Title: Xenopus laevis rps19.L – Small ribosomal subunit protein eS19 [A0A1L8FNR9]

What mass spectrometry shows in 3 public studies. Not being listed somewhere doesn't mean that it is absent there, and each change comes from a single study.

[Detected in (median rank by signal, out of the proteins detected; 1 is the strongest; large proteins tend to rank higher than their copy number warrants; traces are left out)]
oocytes: rank 190 of 5100 (1 study)
animal cap blastomeres: rank 440 of 740 (1 study)

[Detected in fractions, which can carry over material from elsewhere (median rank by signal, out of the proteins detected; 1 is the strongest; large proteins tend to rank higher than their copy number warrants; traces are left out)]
egg extract, sucrose gradient fraction: rank 300 of 2000 (1 study)